wdr-48, WD repeat-containing protein 48 homolog in Caenorhabditis elegans

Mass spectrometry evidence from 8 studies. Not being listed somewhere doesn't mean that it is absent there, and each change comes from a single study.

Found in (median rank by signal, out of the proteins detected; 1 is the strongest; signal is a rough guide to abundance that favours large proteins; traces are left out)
  whole body  no. 2700 of 5700 (2 studies, 1400 to 4000)
  young adult  no. 3400 of 5200 (2 studies, 3200 to 3700)

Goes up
  day 6 vs day 0, wild type, in insoluble protein aggregates from Caenorhabditis elegans: 3.4x (n=3)
  ufd-3 mutant vs wild type, in whole Caenorhabditis elegans worms: 2x (n=3)
  adult day 12 vs adult day 2, both control RNAi, in whole adult Caenorhabditis elegans worms fed E. coli HT115: 2.8x (n=5)
  200 µg/mL silica nanoparticles vs water mock control, in whole 4-day-old adult Caenorhabditis elegans EG1285 unc-47p::GFP GABAergic reporter worms: 1.5x (n=6)
  cisplatin (300 ug/ml, 6 h) vs untreated, in sek-1 mutants, in 1-day-old adult Caenorhabditis elegans sek-1 mutant worms: 1.4x (n=4)

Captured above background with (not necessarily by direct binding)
  UFD-3 TurboID pull-down vs no TurboID control, in streptavidin pull-downs from Caenorhabditis elegans worms: quantified only in UFD-3 TurboID (n=3)